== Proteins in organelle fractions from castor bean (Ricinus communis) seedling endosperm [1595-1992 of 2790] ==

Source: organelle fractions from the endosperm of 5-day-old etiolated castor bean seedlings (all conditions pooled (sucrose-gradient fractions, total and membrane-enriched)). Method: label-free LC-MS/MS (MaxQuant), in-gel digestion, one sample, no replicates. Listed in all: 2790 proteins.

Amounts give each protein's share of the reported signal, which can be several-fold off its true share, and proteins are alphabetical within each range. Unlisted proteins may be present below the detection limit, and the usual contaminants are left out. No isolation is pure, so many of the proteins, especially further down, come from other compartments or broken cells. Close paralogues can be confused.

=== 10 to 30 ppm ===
GATB (Glutamyl-tRNA(Gln) amidotransferase subunit B, chloroplastic/mitochondrial); OBL1 (Triacylglycerol lipase OBL1); psbE (Cytochrome b559 subunit alpha); RCOM_0003800 (Chloride channel protein); RCOM_0011000 (3-isopropylmalate dehydrogenase); RCOM_0024100 (Alpha-glucan water dikinase, chloroplast, putative); RCOM_0038710 (DAG protein, chloroplast, putative); RCOM_0041440 (Cysteine proteinase inhibitor, putative); RCOM_0060350 (ADP-ribosylation factor, putative); RCOM_0075490 (Mitochondrial carrier protein, putative); RCOM_0086980 (Receptor protein kinase, putative); RCOM_0115300 (Transferase, transferring glycosyl groups, putative); RCOM_0126470 (Auxin:hydrogen symporter, putative); RCOM_0151020 (Acyl-CoA thioesterase, putative); RCOM_0230740 (Serine hydroxymethyltransferase).
RCOM_0286390 (Mitochondrial ribosomal protein L24, putative); RCOM_0295930 (Nodulation receptor kinase, putative); RCOM_0342710 (SUN domain-containing protein); RCOM_0363850 (non-specific serine/threonine protein kinase); RCOM_0391800 (Proteasome subunit alpha type); RCOM_0408940 (40S ribosomal protein S5, putative); RCOM_0413290 (Synaptotagmin, putative); RCOM_0465050 (Carnitine racemase, putative); RCOM_0466960 (2-hydroxyphytanoyl-CoA lyase, putative); RCOM_0473450 (Lactoylglutathione lyase); RCOM_0481370 (Arsenical pump-driving atpase, putative); RCOM_0489730 (Proliferation-associated 2g4, putative); RCOM_0494110 (Eukaryotic translation initiation factor, putative); RCOM_0498660 (Adenylosuccinate lyase); RCOM_0523270 (Neighbor of COX4, putative).
RCOM_0536450 (Amine oxidase, putative); RCOM_0547720 (60S ribosomal protein L51, putative); RCOM_0574830 (Glutathione peroxidase); RCOM_0582920 (Trichome birefringence-like N-terminal domain-containing protein); RCOM_0591890 (26S proteasome regulatory subunit 7, psd7, putative); RCOM_0597980 (SET domain-containing protein); RCOM_0605290 (50S ribosomal protein L14, putative); RCOM_0608050 (Gpi-anchor transamidase, putative); RCOM_0611460 (Catalytic, putative); RCOM_0612540 (Pyridoxin biosynthesis protein PDX1, putative); RCOM_0624130 (Anthranilate N-benzoyltransferase protein, putative); RCOM_0632900 (40S ribosomal protein S14, putative); RCOM_0651460 (Tyrosine aminotransferase, putative); RCOM_0670360 (Repetitive proline-rich cell wall protein 2, putative); RCOM_0680790 (Mitochondrial deoxynucleotide carrier, putative).
RCOM_0686140 (TOD1/MUCI70 glycosyltransferase-like domain-containing protein); RCOM_0689490 (Potassium transporter); RCOM_0699480 (Glycosyltransferase family 92 protein RCOM_0530710); RCOM_0731370 (Mitochondrial 28S ribosomal protein S34); RCOM_0743060 (adenylate kinase); RCOM_0776830 (Sodium/hydrogen exchanger plant, putative); RCOM_0800130 (Thioredoxin domain-containing protein); RCOM_0821010 (60S acidic ribosomal protein P2, putative); RCOM_0834710 (ADP-ribosylation factor, putative); RCOM_0837570 (Mitochondrial uncoupling protein, putative); RCOM_0848340 (PRA1 family protein); RCOM_0852450 (GPI ethanolamine phosphate transferase 1); RCOM_0874950 (50S robosomal protein L11, putative); RCOM_0880030 (Actin, putative); RCOM_0913370 (Stem-specific protein TSJT1, putative).
RCOM_0920330 (Eukaryotic translation initiation factor 3 subunit B); RCOM_0936520 (1,3-beta-glucan synthase); RCOM_0943250 (Phospholipid-transporting ATPase); RCOM_0977300 (DUF616 domain-containing protein); RCOM_0979850 (Glycosyltransferase, putative); RCOM_0980420 (ATP binding protein, putative); RCOM_0992220 (Hexosyltransferase); RCOM_0993500 (AP-1 complex subunit gamma); RCOM_1001680 (Desiccation-related protein PCC13-62); RCOM_1024140 (Ammonium transporter); RCOM_1036940 (Phospho-2-dehydro-3-deoxyheptonate aldolase); RCOM_1039090 (14-3-3 protein, putative); RCOM_1039440 (O-fucosyltransferase family protein); RCOM_1039710 (Uncharacterized protein); RCOM_1046030 (Phosphatidylcholine-sterol O-acyltransferase, putative).
RCOM_1049930 (Malic enzyme); RCOM_1077380 (Hydrolase, putative); RCOM_1079720 (Nuclear transport factor, putative); RCOM_1083030 (T-complex protein 1 subunit epsilon); RCOM_1093200 (E1 ubiquitin-activating enzyme); RCOM_1099400 (Glucose-6-phosphate/phosphate translocator 1, chloroplast, putative); RCOM_1119420 (Uncharacterized protein); RCOM_1166280 (Mitochondrial GTPase, putative); RCOM_1166490 (Proteasome subunit alpha type); RCOM_1178340 (60S ribosomal protein L22, putative); RCOM_1191090 (Sugar phosphate transporter domain-containing protein); RCOM_1205980 (60S ribosomal protein L38, putative); RCOM_1312190 (26S proteasome non-atpase regulatory subunit, putative); RCOM_1315280 (Uncharacterized protein); RCOM_1324460 (Cytochrome P450, putative).
RCOM_1337330 (Obg-like ATPase 1); RCOM_1356980 (Syntaxin, putative); RCOM_1389110 (3-isopropylmalate dehydratase, putative); RCOM_1410030 (Mitochondrial import receptor subunit TOM7-1, putative); RCOM_1429640 (Shikimate dehydrogenase, putative); RCOM_1430320 (Catalytic, putative); RCOM_1431410 (Protein YIP); RCOM_1438660 (No exine formation 1); RCOM_1470540 (Heparanase-2, putative); RCOM_1474470 (Phytol kinase 1, chloroplast, putative); RCOM_1482340 (Mitochondrial glycoprotein); RCOM_1503920 (Pentatricopeptide repeat-containing protein, putative); RCOM_1508610 (Pentatricopeptide repeat-containing protein, putative); RCOM_1511710 (8-amino-7-oxononanoate synthase, putative); RCOM_1513190 (Major facilitator superfamily (MFS) profile domain-containing protein).
RCOM_1524270 (Uncharacterized protein); RCOM_1562020 (Metal tolerance protein C4, putative); RCOM_1562340 (Calcium-transporting ATPase); RCOM_1571060 (Monoglyceride lipase, putative); RCOM_1581340 (Hexosyltransferase); RCOM_1581350 (ABC-type xenobiotic transporter); RCOM_1581420 (Pyruvate kinase); RCOM_1584130 (Glycosyltransferases); RCOM_1591990 (Protein Z, putative); RCOM_1600000 (Estradiol 17 beta-dehydrogenase, putative); RCOM_1613500 (SPX domain-containing protein); RCOM_1645120 (Pitrilysin, putative); RCOM_1677770 (Lipase); RCOM_1679700 (Heat shock protein 70 (HSP70)-interacting protein, putative); RCOM_1685840 (Osmotin, putative).
RCOM_1686430 (Glutathione-s-transferase theta, gst, putative); RCOM_1703960 (Uncharacterized protein); RCOM_1977610 (Peroxisomal targeting signal type 1 (Pts1) receptor, putative); RCOM_2011050 (Mitochondrial transcription termination factor); RCOM_2110740 (ATP phosphoribosyltransferase); TAL4 (Triacylglycerol acidic lipase TAL4).

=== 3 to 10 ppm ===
MLO (MLO-like protein); OLE2 (Oleosin); RCOM_0017900 (Peptidyl-prolyl cis-trans isomerase); RCOM_0034590 (Sulfotransferase); RCOM_0038200 (Uncharacterized protein); RCOM_0052860 (Integrase catalytic domain-containing protein); RCOM_0059350 (Diphosphoinositol polyphosphate phosphohydrolase, putative); RCOM_0061210 (50S ribosomal protein L7/L12, putative); RCOM_0082230 (Calcium-dependent protein kinase, putative); RCOM_0085180 (Steroid 5-alpha-reductase DET2); RCOM_0086990 (Sphingomyelin synthase-like domain-containing protein); RCOM_0114680 (Nucleotide binding protein, putative); RCOM_0126130 (2,4-dihydroxyhept-2-ene-1,7-dioic acid aldolase, putative); RCOM_0137940 (DUF218 domain-containing protein); RCOM_0172840 (Protein FMP32, mitochondrial); RCOM_0184130 (2S sulfur-rich seed storage protein large subunit, putative); RCOM_0191380 (Methylglutaconyl-CoA hydratase, mitochondrial, putative); RCOM_0193290 (Receptor protein kinase, putative); RCOM_0197870 (Protein sco1, putative); RCOM_0205360 (Proteasome subunit beta); RCOM_0205460 (DNA topoisomerase); RCOM_0228830 (V-type proton ATPase subunit G); RCOM_0230330 (DNA binding protein, putative); RCOM_0296470 (Dead box ATP-dependent RNA helicase, putative); RCOM_0305430 (Heavy metal cation transport atpase, putative); RCOM_0324030 (Peroxisomal membrane protein, putative); RCOM_0325190 (Succinate dehydrogenase [ubiquinone] iron-sulfur subunit, mitochondrial); RCOM_0327490 (Zinc binding dehydrogenase, putative); RCOM_0347110 (Alpha-1,6-mannosyl-glycoprotein 2-beta-N-acetylglucosaminyltransferase).
RCOM_0382260 (C-14 sterol reductase, putative); RCOM_0386800 (Spliceosomal protein sap, putative); RCOM_0398450 (Lipid binding protein, putative); RCOM_0422550 (Sucrose-phosphatase); RCOM_0430450 (Adenosine diphosphatase, putative); RCOM_0452930 (Fructokinase, putative); RCOM_0463540 (Kinesin light chain, putative); RCOM_0464520 (UDP-glucuronate decarboxylase); RCOM_0465440 (Actin depolymerizing factor, putative); RCOM_0470990 (Mitochondrial glycoprotein); RCOM_0472860 (ATP-binding cassette transporter, putative); RCOM_0476330 (Uncharacterized protein); RCOM_0482930 (Uncharacterized protein); RCOM_0487950 (3-5 exonuclease, putative); RCOM_0489760 (Bacteriochlorophyll synthase, putative); RCOM_0491960 (Uncharacterized protein); RCOM_0495910 (NADPH:adrenodoxin oxidoreductase, mitochondrial); RCOM_0497910 (Heat-shock protein, putative); RCOM_0499360 (Mitochondrial inner membrane protease subunit); RCOM_0507720 (Beta-hexosaminidase); RCOM_0508040 (TOD1/MUCI70 glycosyltransferase-like domain-containing protein); RCOM_0519620 (ATP binding protein, putative); RCOM_0527640 (Nucleoside transporter, putative); RCOM_0527990 (Naphthoate synthase, putative); RCOM_0530530 (Glycine-rich RNA-binding protein, putative); RCOM_0533460 (50S ribosomal protein L7/L12, putative); RCOM_0533490 (AT4G36440-like protein); RCOM_0553440 (Ketol-acid reductoisomerase); RCOM_0557820 (NAD dependent epimerase/dehydratase, putative).
RCOM_0558740 (Xylanase inhibitor N-terminal domain-containing protein); RCOM_0559760 (2-oxoisovalerate dehydrogenase, putative); RCOM_0562390 (Protein translocase subunit SecA); RCOM_0562800 (Protein tolB); RCOM_0563220 (Proteasome subunit beta); RCOM_0573930 (Sugar transporter, putative); RCOM_0580760 (GTP binding protein, putative); RCOM_0588620 (Cycloartenol synthase); RCOM_0601590 (Nucleotide binding protein, putative); RCOM_0605410 (Eukaryotic translation initiation factor 2c, putative); RCOM_0606280 (Glycosyltransferase); RCOM_0607690 (phosphoribosylaminoimidazole carboxylase); RCOM_0612980 (Thioredoxin reductase); RCOM_0628390 (glucan endo-1,3-beta-D-glucosidase); RCOM_0655630 (3-hydroxyisobutyrate dehydrogenase, putative); RCOM_0658830 (Acyl carrier protein); RCOM_0659200 (NADH dehydrogenase [ubiquinone] 1 alpha subcomplex assembly factor 3); RCOM_0678230 (Binding protein); RCOM_0681050 (Xyloglucan 6-xylosyltransferase, putative); RCOM_0682250 (DAG protein, chloroplast, putative); RCOM_0686970 (Sucrose transport protein, putative); RCOM_0701550 (Structural constituent of ribosome, putative); RCOM_0706590 (Nitrilase and fragile histidine triad fusion protein, putative); RCOM_0706770 (Peroxisome assembly protein, putative); RCOM_0708200 (Transmembrane protein 14, putative); RCOM_0713680 (Mitochondrial import inner membrane translocase subunit TIM14, putative); RCOM_0728630 (S-acyltransferase); RCOM_0731410 (Receptor protein kinase, putative); RCOM_0731690 (Heat-shock protein, putative).
RCOM_0742100 (Aspartate kinase, putative); RCOM_0746010 (Kinase, putative); RCOM_0754290 (Uncharacterized protein); RCOM_0763700 (Protease C56, putative); RCOM_0768320 (ATP-binding cassette transporter, putative); RCOM_0773970 (ATP binding protein, putative); RCOM_0778070 (Iaa-alanine resistance protein, putative); RCOM_0780330 (Sterol desaturase, putative); RCOM_0785740 (Cytochrome P450, putative); RCOM_0786070 (Beta-adaptin-like protein); RCOM_0788240 (39S ribosomal protein L41-A, mitochondrial); RCOM_0792600 (DUF7803 domain-containing protein); RCOM_0799000 (DUF8003 domain-containing protein); RCOM_0804300 (Translocation and assembly module TamB C-terminal domain-containing protein); RCOM_0807080 (Receptor protein kinase, putative); RCOM_0811130 (U520, putative); RCOM_0811160 (S-methyl-5-thioribose kinase); RCOM_0811620 (Kynurenine formamidase); RCOM_0812260 (Polysaccharide biosynthesis domain-containing protein); RCOM_0814170 (Virion binding protein, putative); RCOM_0819670 (Nodulation receptor kinase, putative); RCOM_0820350 (Uncharacterized protein); RCOM_0820390 (Hexosyltransferase); RCOM_0826260 (3-ketoacyl-CoA synthase); RCOM_0837410 (Endoplasmic reticulum membrane protein C16E8.02); RCOM_0837830 (26S proteasome subunit S9, putative); RCOM_0840120 (Zinc finger protein, putative); RCOM_0843510 (Uridine cytidine kinase I, putative); RCOM_0852680 (Protein CREG1, putative).
RCOM_0853020 (Multidrug resistance protein 1, 2, putative); RCOM_0853510 (AAA+ ATPase At3g28540-like C-terminal domain-containing protein); RCOM_0853740 (Acetylglucosaminyltransferase, putative); RCOM_0855750 (Mitochondrial ribosomal protein L53); RCOM_0869370 (NAD dehydrogenase, putative); RCOM_0879260 (O-fucosyltransferase family protein); RCOM_0887890 (argininosuccinate synthase); RCOM_0888830 (ACT domain-containing protein ACR); RCOM_0894670 (NMDA receptor-regulated protein, putative); RCOM_0897130 (Serine aminopeptidase S33 domain-containing protein); RCOM_0902650 (Phosphatidate cytidylyltransferase); RCOM_0902770 (Alkaline phytoceramidase, putative); RCOM_0905230 (Derlin); RCOM_0906050 (ATP binding protein, putative); RCOM_0909420 (CASTOR/POLLUX/SYM8 ion channel conserved domain-containing protein); RCOM_0911880 (Uncharacterized protein); RCOM_0918870 (Coatomer subunit beta); RCOM_0921790 (Dopamine beta-monooxygenase, putative); RCOM_0937520 (Sugar transporter, putative); RCOM_0940570 (Chaperone protein dnaJ, putative); RCOM_0941540 (ubiquitinyl hydrolase 1); RCOM_0959320 (Transferase, transferring glycosyl groups, putative); RCOM_0993490 (NHL repeat-containing protein); RCOM_0995090 (Leucine-rich repeat transmembrane protein kinase, putative); RCOM_1002700 (Complex 1 LYR protein domain-containing protein); RCOM_1012170 (Optic atrophy 3 protein, putative); RCOM_1017310 (CBS domain-containing protein CBSCBSPB3); RCOM_1018310 (methionine--tRNA ligase); RCOM_1019210 (Purple acid phosphatase).
RCOM_1023260 (GDT1 family protein); RCOM_1024440 (AWPM-19-like family protein); RCOM_1027630 (Calcium uniporter protein); RCOM_1031640 (Aminotransferase ybdL, putative); RCOM_1037230 (serine--tRNA ligase); RCOM_1037260 (O-fucosyltransferase family protein); RCOM_1043060 (CMP-sialic acid transporter, putative); RCOM_1048270 (asparagine--tRNA ligase); RCOM_1048900 (Derlin); RCOM_1050970 (Lactoylglutathione lyase); RCOM_1062720 (DUF707 domain-containing protein); RCOM_1065110 (Lysine ketoglutarate reductase trans-splicing protein); RCOM_1075030 (Cucumber peeling cupredoxin, putative); RCOM_1079740 (histidine kinase); RCOM_1081890 (3-oxoacyl-[acyl-carrier-protein] reductase); RCOM_1086350 (HIRA-interacting protein, putative); RCOM_1090890 (ribose-5-phosphate isomerase); RCOM_1096420 (ATATH13, putative); RCOM_1102290 (Methyltransferase type 11 domain-containing protein); RCOM_1103250 (Dehydroascorbate reductase, putative); RCOM_1103480 (Dehydroascorbate reductase, putative); RCOM_1138510 (Cell elongation protein diminuto, putative); RCOM_1144730 (Inositol-1-monophosphatase); RCOM_1178670 (DUF538 domain-containing protein); RCOM_1185970 (Dtdp-glucose 4-6-dehydratase, putative); RCOM_1186090 (Uncharacterized protein); RCOM_1190550 (Prenylcysteine lyase domain-containing protein); RCOM_1192450 (Glyoxalase II, putative); RCOM_1196130 (Rhythmically-expressed protein 2 protein, putative).
RCOM_1221680 (BRO1 domain-containing protein); RCOM_1224170 (Endoplasmic reticulum transmembrane protein); RCOM_1238330 (Stearoyl-[acyl-carrier-protein] 9-desaturase, chloroplastic); RCOM_1259420 (Transporter, putative); RCOM_1264560 (GPI mannosyltransferase 1); RCOM_1282670 (Late embryogenesis abundant protein LEA-2 subgroup domain-containing protein); RCOM_1338000 (Ferredoxin--NADP reductase, chloroplastic); RCOM_1338780 (phenylalanine--tRNA ligase); RCOM_1339620 (60S acidic ribosomal protein P1, putative); RCOM_1343310 (Protein translocase subunit SecA); RCOM_1343590 (Multidrug resistance protein 1, 2, putative); RCOM_1343960 (S-adenosylmethionine synthase); RCOM_1346550 (Cytochrome c-552/DMSO reductase-like haem-binding domain-containing protein); RCOM_1347740 (phosphoribosylformylglycinamidine cyclo-ligase); RCOM_1378210 (Chitinase, putative); RCOM_1381370 (Proline iminopeptidase); RCOM_1381970 (V-type proton ATPase subunit F); RCOM_1382380 (Aspartyl-tRNA synthetase, putative); RCOM_1387470 (O-fucosyltransferase family protein); RCOM_1400100 (Proteasome subunit beta type, putative); RCOM_1411120 (Uncharacterized protein); RCOM_1411850 (Ptm1, putative); RCOM_1425680 (Inosine-5-monophosphate dehydrogenase); RCOM_1428920 (Protein translocase subunit SecA); RCOM_1429430 (Superoxide dismutase); RCOM_1431630 (Xaa-pro aminopeptidase, putative); RCOM_1433740 (Folate receptor-like domain-containing protein); RCOM_1434600 (Protein disulfide isomerase, putative); RCOM_1435660 (Xaa-pro dipeptidase, putative).
RCOM_1437120 (glutamate--tRNA ligase); RCOM_1437190 (RNA helicase); RCOM_1438890 (SNARE associated Golgi protein family); RCOM_1442280 (Heat shock protein, putative); RCOM_1445250 (Alpha-mannosidase); RCOM_1452350 (Aspartic proteinase nepenthesin-1, putative); RCOM_1454580 (Pyruvate kinase); RCOM_1455590 (Lipid binding protein, putative); RCOM_1468050 (ADP/ATP translocase); RCOM_1469710 (Presenilin); RCOM_1478370 (Proteasome subunit beta); RCOM_1496630 (Uncharacterized protein); RCOM_1497640 (Alcohol dehydrogenase, putative); RCOM_1498640 (Glutathione-regulated potassium-efflux system protein kefB, putative); RCOM_1500400 (Glycerol-3-phosphate transporter, putative); RCOM_1502750 (Transcription factor, putative); RCOM_1506550 (Elongation factor 1-beta, putative); RCOM_1506700 (Probable aspartyl aminopeptidase); RCOM_1508700 (Protein DETOXIFICATION); RCOM_1508870 (Carbohydrate binding protein, putative); RCOM_1526930 (Electron transporter, putative); RCOM_1533790 (SET domain-containing protein); RCOM_1564380 (serine--tRNA ligase); RCOM_1566320 (Pantothenate kinase, putative); RCOM_1574400 (Cytochrome P450, putative); RCOM_1576590 (Selenoprotein O); RCOM_1577610 (Xanthine dehydrogenase, putative); RCOM_1577810 (assimilatory sulfite reductase (ferredoxin)); RCOM_1579610 (glutamate synthase (NADH)).
RCOM_1585550 (Branched-chain amino acid aminotransferase, putative); RCOM_1586670 (Protein PHLOEM PROTEIN 2-LIKE A10); RCOM_1587610 (adenine phosphoribosyltransferase); RCOM_1587780 (40S ribosomal protein S29, putative); RCOM_1589820 (Cucumisin, putative); RCOM_1590300 (Protein COQ10 B, mitochondrial, putative); RCOM_1595530 (AP-4 complex subunit mu-1, putative); RCOM_1595970 (Thioredoxin H-type, putative); RCOM_1598040 (Tubulin beta chain); RCOM_1598800 (Uncharacterized protein); RCOM_1599420 (Prolyl 4-hydroxylase alpha subunit, putative); RCOM_1600970 (Dolichol-phosphate mannosyltransferase subunit 1); RCOM_1602620 (Organic anion transporter, putative); RCOM_1604100 (Coatomer subunit delta); RCOM_1612000 (S-acyltransferase); RCOM_1613790 (Methyltransferase); RCOM_1615820 (ATG8-interacting protein 1); RCOM_1617360 (Serine/threonine protein phosphatase 2a regulatory subunit A, putative); RCOM_1617490 (Uncharacterized protein); RCOM_1621030 (Beta-glucosidase, putative); RCOM_1648230 (Protein transport protein SEC23); RCOM_1673900 (Auxin-repressed 12.5 kDa protein, putative); RCOM_1674280 (Eukaryotic translation initiation factor 3 subunit D); RCOM_1678500 (Ribosome-recycling factor, chloroplastic); RCOM_1679300 (Large ribosomal subunit protein mL54); RCOM_1679670 (Vacuolar-processing enzyme); RCOM_1679920 (Cytochrome P450, putative); RCOM_1680650 (Myeloid leukemia factor); RCOM_1684600 (Phosphatidylinositol glycan anchor biosynthesis class U protein-like).
RCOM_1686470 (Glutathione peroxidase); RCOM_1689440 (Potassium transporter); RCOM_1692150 (UDP-glucose 4-epimerase); RCOM_1712710 (3-hydroxyacyl-[acyl-carrier-protein] dehydratase); RCOM_1743950 (homogentisate 1,2-dioxygenase); RCOM_1832920 (Thermostable beta-glucosidase B, putative); RCOM_1965760 (Longevity assurance factor, putative); RCOM_2059740 (Cytochrome c oxidase assembly factor 3 mitochondrial coiled-coil domain-containing protein); RCOM_2139480 (Serine-threonine protein kinase, plant-type); RCOM_2150290 (Nuclease, putative); rpl5 (Mitochondrial 60S ribosomal protein L5, putative).